Oryctolagus cuniculus RPL13A (Large ribosomal subunit protein uL13)

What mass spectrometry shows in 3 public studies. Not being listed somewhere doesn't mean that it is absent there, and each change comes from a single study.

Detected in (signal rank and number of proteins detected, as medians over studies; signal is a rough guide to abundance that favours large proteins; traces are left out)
  liver (Oryctolagus cuniculus with Rabbit haemorrhagic disease virus) [#260 of 1200 (1 study)]
  liver [#340 of 1100 (1 study)]
  heart left ventricle [#740 of 4300 (1 study)]

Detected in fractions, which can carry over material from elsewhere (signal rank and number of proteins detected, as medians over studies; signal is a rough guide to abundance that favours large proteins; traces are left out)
  brain, extracellular vesicles [#450 of 1600 (1 study)]